Schizosaccharomyces pombe Translation initiation factor eIF2B subunit epsilon (tif225) [P56287]

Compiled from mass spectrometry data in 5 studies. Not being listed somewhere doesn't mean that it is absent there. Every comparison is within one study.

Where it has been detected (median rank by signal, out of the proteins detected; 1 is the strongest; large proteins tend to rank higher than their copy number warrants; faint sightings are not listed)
* cultured cells  #800 of 2400 (3 studies, 720 to 820)

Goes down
* Schizosaccharomyces pombe whole-cell lysates; phosphate-free medium for 4 h vs before starvation: 1.3x
* Schizosaccharomyces pombe whole-cell lysates; phosphate-free medium for 8 h vs before starvation: 1.5x
* Schizosaccharomyces pombe whole-cell lysates; phosphate-free medium for 12 h vs before starvation: 1.5x
* Schizosaccharomyces pombe whole-cell lysates; phosphate-free medium for 24 h vs before starvation: 1.4x

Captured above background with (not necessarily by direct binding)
* Protein A pull-downs from Schizosaccharomyces pombe cells; Bin3-Protein A pull-down vs untagged control pull-down: quantified only in Bin3 bait (n=2)